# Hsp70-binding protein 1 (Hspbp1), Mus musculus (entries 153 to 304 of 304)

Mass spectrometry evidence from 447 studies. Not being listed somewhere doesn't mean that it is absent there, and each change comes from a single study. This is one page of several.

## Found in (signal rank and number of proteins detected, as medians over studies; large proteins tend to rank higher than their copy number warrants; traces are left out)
• microglia: #2800 of 6300 (7 studies, 2400 to 4600)
• forearm bone: #2800 of 6400 (1 study)
• left ventricle: #2500 of 4900 (4 studies, 1400 to 3000)
• femur: #2800 of 6200 (1 study)
• muscle stem cells: #3000 of 6900 (1 study)
• spleen B cells: #2800 of 5900 (2 studies, 2300 to 3300)
• ovary: #3000 of 6900 (2 studies, 2300 to 3800)
• hippocampus: #2800 of 5700 (20 studies, middle half 2400 to 3200)
• LM3 cells: #2800 of 5800 (1 study)
• brain: #2900 of 6100 (23 studies, middle half 2300 to 3300)
• kidney tubules: #3000 of 6600 (1 study)
• IMG microglial cells: #3300 of 7700 (2 studies, 2600 to 3900)
• osteoclasts: #2200 of 3400 (1 study)
• inhibitory forebrain neurons: #2300 of 3800 (1 study)
• Pfa1 cells: #2400 of 4100 (1 study)
• lung: #3000 of 6600 (11 studies, middle half 2900 to 3700)
• epididymal white adipose tissue: #3100 of 6700 (2 studies, 2400 to 3700)
• lung adenocarcinoma cells: #2800 of 5500 (1 study)
• LLC cells: #2800 of 5500 (1 study)
• astrocytes: #3200 of 6800 (2 studies, 2300 to 4000)
• cortico-hippocampal neurons: #2400 of 3800 (1 study)
• brown adipose tissue: #2800 of 5300 (6 studies, 980 to 3300)
• cerebral cortex: #3300 of 7000 (5 studies, 2500 to 3900)
• adipose tissue: #3200 of 6500 (1 study)
• large intestine: #3400 of 7300 (1 study)
• podocytes: #3400 of 7400 (1 study)
• gonadal adipose tissue: #3200 of 6400 (1 study)
• visceral adipose tissue: #3200 of 6300 (2 studies, 2700 to 3700)
• Hepa 1-6 cells: #3200 of 6100 (2 studies, 2400 to 3900)
• jejunum: #3000 of 5400 (3 studies, 2300 to 3400)
• subcutaneous adipose tissue: #3800 of 8700 (1 study)
• bEnd.3 cells: #3000 of 5300 (2 studies, 2300 to 3700)
• intestine: #3600 of 7800 (2 studies, 3200 to 4000)
• cerebellum: #3200 of 6000 (3 studies, 3200 to 4000)
• liver: #3200 of 5900 (38 studies, middle half 2700 to 3700)
• small intestine epithelium: #2700 of 4200 (2 studies, 2200 to 3200)
• aorta: #2600 of 4000 (2 studies, 2300 to 2900)
• paw skin: #3500 of 6900 (2 studies, 3300 to 3600)
• mini-oocytes: #3300 of 6000 (1 study)
• retina: #3300 of 5900 (6 studies, 2000 to 4200)
• dorsal root ganglion: #3800 of 7900 (3 studies, 2900 to 4000)
• naive CD8+ T cells: #3000 of 4700 (2 studies, 2400 to 3600)
• small intestine: #3600 of 6900 (1 study)
• splenic red pulp macrophages: #3500 of 6400 (1 study)
• subcutaneous white adipose tissue: #3400 of 6100 (3 studies, 3400 to 4100)
• alveolar macrophages: #2800 of 4000 (1 study)
• olfactory bulb: #3000 of 4800 (2 studies, 1500 to 4500)
• tenocytes: #3500 of 6200 (1 study)
• sciatic nerve: #3500 of 6400 (5 studies, 1700 to 3700)
• marginal zone B cells: #3100 of 4900 (1 study)
• prefrontal cortex: #3500 of 6200 (3 studies, 2900 to 3600)
• splenic marginal zone B cells: #3100 of 4900 (1 study)
• intestinal epithelial cells: #3900 of 7300 (1 study)
• hypothalamus: #3700 of 6600 (4 studies, 2100 to 3900)
• brain endothelial cells: #4000 of 7200 (1 study)
• gonadal white adipocytes: #4100 of 7600 (1 study)
• skin fibroblasts: #3500 of 5400 (1 study)
• striatum: #4000 of 6500 (5 studies, 1300 to 4400)
• lung fibroblasts: #4200 of 7100 (1 study)
• cancer-associated fibroblasts: #3800 of 5500 (1 study)
• mast cells: #4100 of 6600 (1 study)
• CGR8 cells: #4000 of 6000 (1 study)
• hepatoma cells: #5400 of 8600 (1 study)

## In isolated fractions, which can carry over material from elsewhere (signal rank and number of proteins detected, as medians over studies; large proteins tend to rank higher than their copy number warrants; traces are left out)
• mesothelial cells, cytosol: #520 of 4200 (1 study)
• small intestinal epithelial cells, cytosol: #1200 of 4900 (1 study)
• mesothelial cells, membranes: #1400 of 6000 (1 study)
• C2C12 cells, cytoplasm: #1600 of 6900 (1 study)
• MH-S cells, extracellular vesicles: #1300 of 4300 (1 study)
• heart left ventricle, soluble fraction: #1500 of 5500 (1 study)
• embryonic stem cells, chromatin: #1800 of 7900 (1 study)
• bone marrow, cytoplasm: #2000 of 7300 (1 study)

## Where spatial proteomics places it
• cytosol: RAW264.7 cells
• cytoplasm: liver

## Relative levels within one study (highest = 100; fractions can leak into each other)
• right ventricle 100, left atrium 86, right atrium 59, left ventricle 43
• BV-2 cells 100, cultured microglia 53, microglia 28
• spleen 100, bone marrow 99, heart 70, brain 67, down to lung 40
• fractions of neural stem cells: cytosol 100, whole 65, nucleus 21
• fractions of 4T1 cells: blebbisomes 100, large extracellular vesicles 61, motile vesicles 40, small extracellular vesicles 38, down to 2800 g pellet 35

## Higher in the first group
• LPS + IL-4 stimulation vs naive, in primary B cells from mouse lymph nodes, activated in culture: 3.1× (n=3)
• activated vs naive, in primary B cells from mouse lymph nodes: 1.9× (n=3)
• LPS and IL-4 (24 h) vs naive, in CD19+ B cells sorted from lymph nodes of adult C57BL/6 mice: 2.3× (n=3)
• anti-IgM (40 h) vs naive, in B cells purified from lymph nodes of adult C57BL/6 mice: 2.4× (n=3)
• anti-IgM + anti-CD40 (40 h) vs naive, in B cells purified from lymph nodes of adult C57BL/6 mice: 2.6× (n=3)
• anti-IgM + anti-CD40 + IL-4 (40 h) vs naive, in B cells purified from lymph nodes of adult C57BL/6 mice: 2.4× (n=3)
• anti-IgM + IL-4 (40 h) vs naive, in B cells purified from lymph nodes of adult C57BL/6 mice: 1.9× (n=3)
• CD3/CD28 stimulation for 48 h vs not stimulated, Foxk1 knockout, in CD8+ T cells from wild-type mice: 2.3× (n=4)
• day 3 vs day 0 of reprogramming, wild-type, in mouse embryonic fibroblasts and early iPSC colonies during reprogramming with Yamanaka factors: 2× (n=3)
• day 3 vs day 0 of reprogramming, CYLD-deficient, in mouse embryonic fibroblasts and early iPSC colonies during reprogramming with Yamanaka factors: 1.9× (n=3)
• medium from Atg7 knockout adipocytes vs medium from wild type adipocytes, both on high-fat diet, in medium conditioned for 24 h by gonadal white adipose tissue adipocytes from high-fat-diet-fed mice: 1.8× (n=4)
• wild-type Citrobacter rodentium infection vs uninfected, in intestinal epithelial cells isolated from the colon of mice: 1.3× (n=2)
• ethanol vs untreated, in wild-type cells, in mouse kidney medullary (KM) cells: 2.5× (n=3)
• ethanol vs untreated, in Bbs4 knockout cells, in mouse kidney medullary (KM) cells: 2.4× (n=3)
• hepatocyte-specific Atg7 knockout vs control, in cytoplasmic fraction of livers from 3-month-old C57BL/6 mice: 2.2×
• hepatocyte Atg7 knockout with p62 S351A vs control, in cytoplasmic fraction of livers from 3-month-old C57BL/6 mice: 1.5×
• 24 h activation with anti-CD3/CD28 vs resting, young mice, in naive CD4+ T cells purified from spleens of mice: 8.6× (n=3)
• valinomycin vs vehicle, in mouse NIH-3T3 fibroblasts: 1.8× (n=3)
• valinomycin with oleic acid vs valinomycin alone, in mouse NIH-3T3 fibroblasts: 1.7× (n=3)
• postnatal day 5 vs day 2, in oocytes isolated from mouse ovaries: 1.7× (n=6)
• Maea conditional knockout vs wild type, in sorted blood reticulocytes of mice: 1.9× (n=3)
• Ube2h conditional knockout vs wild type, in sorted blood reticulocytes of mice: 2.1× (n=3)
• Ube2h conditional knockout (Vav1-Cre) vs wild type, in sorted blood reticulocytes of mice: 2.1× (n=3)
• Maea conditional knockout (Vav1-Cre) vs wild type, in sorted blood reticulocytes of mice: 2.6× (n=2)

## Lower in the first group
• TLR9 ligand added vs none, in wild-type B cells stimulated with anti-IgM and anti-CD40, in splenic CD23+ B cells from mice, purified and stimulated in vitro: 2.1× (n=4)
• TLR9 ligand added vs none, in Rock1 knockout B cells stimulated with anti-IgM and anti-CD40, in splenic CD23+ B cells from mice, purified and stimulated in vitro: 2.2× (n=4)
• 4 weeks vs 1 week of age, in brain of C57BL/6J mice: 1.5× (n=9)
• CYLD-deficient vs wild-type, day 3 of reprogramming, in mouse embryonic fibroblasts and early iPSC colonies during reprogramming with Yamanaka factors: 1.9× (n=3)
• CYLD-deficient vs wild-type, day 4 of reprogramming, in mouse embryonic fibroblasts and early iPSC colonies during reprogramming with Yamanaka factors: 1.7× (n=3)
• Clpp knockout vs control, both with non-targeting siRNA, in immortalized mouse embryonic fibroblasts: 1.5× (n=3)
• COX10 knockout vs wild type, in gastrocnemius muscle of adult male mice: 3.3× (n=3)
• day 4 neutrophils vs day 0 progenitors, control cells, in neutrophils differentiated from mouse Hoxb8 cells for 4 days vs mouse Hoxb8 cell-derived progenitors, before differentiation: 4.5× (n=3)
• differentiated enterocyte-like state (Wnt inhibition with IWP-2) vs crypt-like state (Wnt stimulation with CHIR99021), in mini-gut organoids grown from mouse Lgr5+ intestinal stem cells in Matrigel: 2.3× (n=3)
• differentiated (Wnt inhibition, IWP-2) vs crypt-like (Wnt stimulation, CHIR99021), in mini-gut organoids grown in Matrigel from mouse Lgr5+ intestinal stem cells: 2.3× (n=3)
• NPLC0393 vs no NPLC0393, both with CCl4, in liver of male C57BL/6 mice: 1.4× (n=3)
• old (24 months) vs young (3 months), in whole lung of C57BL/6 mice: quantified only in young (n=4)
• LPS (100 ng/ml, 24 h) vs untrained, in macrophages differentiated in culture from mouse Hoxb8 progenitors with M-CSF: 1.7× (n=4)
• p38a deletion (4-hydroxytamoxifen) vs ethanol vehicle, in mouse mammary tumour cells with a conditional p38a (Mapk14) allele, SILAC-labelled cultures: 1.6× (n=7)
• 4F mini-oocytes (day 21) vs in vivo fully grown oocytes, in oocyte-like cells (mini-oocytes) induced in culture from mouse embryonic stem cells vs fully grown oocytes collected from ovaries of mice: 1.9× (n=3)
• 8F mini-oocytes (day 21) vs in vivo fully grown oocytes, in oocyte-like cells (mini-oocytes) induced in culture from mouse embryonic stem cells vs fully grown oocytes collected from ovaries of mice: 2× (n=3)
• 4 weeks vs 1 week of age, in spleen of C57BL/6J mice: 1.8× (n=10)
• human aromatase overexpression (AROM+) vs wild type, in testis of 11-month-old male mice: 1.5× (n=3)
• Mov10l1 conditional knockout vs littermate control, in testes of adult mice: 1.5× (n=5)

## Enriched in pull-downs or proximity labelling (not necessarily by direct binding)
• TUBA4A pull-down vs GFP alone, in affinity pull-downs from cultured mouse cells: quantified only in TUBA4A bait (n=8)
• 10 µM sterculic acid vs vehicle, no LPS, in streptavidin pull-downs of biotin-tetrazine clicked proteins from mouse DC2.4 dendritic cells: 3.4× (n=3)
• 10 µM sterculic acid vs vehicle, both after 100 ng/mL LPS for 24 h, in streptavidin pull-downs of biotin-tetrazine clicked proteins from mouse DC2.4 dendritic cells: 3× (n=3)
• RACK2 pull-down vs beads without RACK2, both with 10 uM KIKIC peptide, in pull-downs with avidin beads from mouse liver lysate: 3.7× (n=2)

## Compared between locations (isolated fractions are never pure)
• MoVes vs large EVs, in extracellular vesicles from mouse 4T1 breast cancer cells: 1.7× lower (n=3)
• brain capillary fraction vs whole brain lysate, in Mus musculus: 3.9× lower (n=4)
• isolated brain endothelial cells vs full brain tissue, in Mus musculus: 2.9× lower (n=4)
• nuclear extract vs cytosolic fraction, in fractions of E14 mouse embryonic stem cells: 3.6× lower (n=2)
• left atrium vs left ventricle, in heart tissue of mice: 2× higher (n=3)
• Lgr5-high cells vs Lgr5-low cells, in Mus musculus: 1.5× higher (n=12)
• nucleus vs whole cell input, in mouse neural stem cells: 3× lower (n=4)
• nucleus vs cytosol, in mouse neural stem cells: 4.8× lower (n=4)
• pDC vs cDC1, in Mus musculus: 1.6× lower (n=4)
• pDC vs cDC2, in Mus musculus: 1.6× lower (n=4)
• preCFU-E vs preMegE, both wild type, in Mus musculus: 1.7× higher (n=3)
• right atrium vs right ventricle, in heart tissue of mice: 1.7× lower (n=3)
• TIS vs parental cell lysate, in Mus musculus T-cell blasts: 2.1× lower (n=3)
• exosomes vs parental cell lysate, in Mus musculus T-cell blasts: 2.9× lower (n=3)
• TIS vs parental cell lysate, in Mus musculus T-cell blasts: 2.7× lower (n=3)

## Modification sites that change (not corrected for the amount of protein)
• S348 phosphorylation (Q99P31): p38a deletion (4-hydroxytamoxifen) vs ethanol vehicle, in mouse mammary tumour cells with a conditional p38a (Mapk14) allele, SILAC-labelled cultures, phosphopeptide-enriched: 1.8× higher (n=7)
• S349 phosphorylation (Q99P31): EPO vs untreated, wild-type JAK2, in mouse Ba/F3 pro-B cells expressing JAK2: 2.2× higher (n=4)
• S349 phosphorylation (Q99P31): ruxolitinib and EPO vs EPO alone, wild-type JAK2, in mouse Ba/F3 pro-B cells expressing JAK2: quantified only in WT EPO (n=4)
• S349 phosphorylation (Q99P31): quizartinib (24 h) vs untreated, in mouse Ba/F3 cells expressing FLT3-ITD with the insertion in the juxtamembrane domain: 2.9× lower (n=4)
• S349 phosphorylation (Q99P31): quizartinib (24 h) vs untreated, in mouse Ba/F3 cells expressing FLT3-ITD with the insertion in the tyrosine kinase domain: 2.8× lower (n=4)
• S349 phosphorylation (Q99P31): 4OHT induction of cRAF-ErT2 (2 h) vs non-induced, both with DMSO, in Erk1-knockout, Erk2-null mouse embryonic stem cells expressing analogue-sensitive Erk2 Q103A and inducible cRAF-ErT2: 2.1× higher (n=3)
• S349 phosphorylation (Q99P31): 1-NM-PP1 vs DMSO pretreatment, both with 4OHT induction, in Erk1-knockout, Erk2-null mouse embryonic stem cells expressing analogue-sensitive Erk2 Q103A and inducible cRAF-ErT2: 2.1× lower (n=3)
• S349 phosphorylation (Q99P31): long-acting glucagon analogue vs vehicle, chow diet, in liver of mice: 1.8× higher (n=4)
• S349 phosphorylation (Q99P31): p38a deletion (4-hydroxytamoxifen) vs ethanol vehicle, in mouse mammary tumour cells with a conditional p38a (Mapk14) allele, SILAC-labelled cultures, phosphopeptide-enriched: 1.8× higher (n=7)
• S349 phosphorylation (Q99P31): Fgfr2 lacking exon 18 overexpression vs GFP, in mouse NMuMG mammary epithelial cells stably expressing the indicated construct: 2.6× higher (n=4)
• S349 phosphorylation (Q99P31): Fgfr2 lacking exon 18 vs full-length Fgfr2, in mouse NMuMG mammary epithelial cells stably expressing the indicated construct: 1.9× higher (n=4)
• S349 phosphorylation (Q99P31): Fgfr2 lacking exon 18 fused to Bicc1 vs full-length Fgfr2 fused to Bicc1, in mouse NMuMG mammary epithelial cells stably expressing the indicated construct: 1.8× higher (n=3)